**Vitis vinifera VIT_13s0139g00170 (Uridine 5'-monophosphate synthase)**

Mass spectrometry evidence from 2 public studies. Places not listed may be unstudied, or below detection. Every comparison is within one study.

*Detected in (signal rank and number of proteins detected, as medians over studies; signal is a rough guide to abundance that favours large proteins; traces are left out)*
berry mesocarp [#880 of 1400 (1 study)]
leaf (Vitis vinifera with Grapevine red blotch virus) [#1500 of 2400 (1 study)]
young leaf (Vitis vinifera with Grapevine red blotch virus) [#1500 of 2400 (1 study)]
young leaf [#1600 of 2400 (1 study)]
leaf [#1600 of 2300 (1 study)]

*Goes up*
berry mesocarp of Niagara Rosada grapevine; post-veraison vs pre-veraison: 1.9× (n=3)
berry mesocarp of Niagara Rosada grapevine; post-veraison vs veraison: 2.4× (n=3)